ENPEP (Aminopeptidase), Macaca mulatta

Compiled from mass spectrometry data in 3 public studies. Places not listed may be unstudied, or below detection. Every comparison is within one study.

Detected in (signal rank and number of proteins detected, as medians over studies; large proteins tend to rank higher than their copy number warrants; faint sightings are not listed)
kidney; no. 590 of 5900 (1 study)
seminal plasma; no. 460 of 1600 (1 study)
thymus; no. 2600 of 6800 (1 study)
liver; no. 2300 of 4900 (1 study)
duodenum; no. 2500 of 5900 (1 study)

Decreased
gestation day 110 vs day 85 [albumin-depleted amniotic fluid from pregnant rhesus macaques]: 1.7× (n=7)
gestation day 135 vs day 85 [albumin-depleted amniotic fluid from pregnant rhesus macaques]: 1.5× (n=7)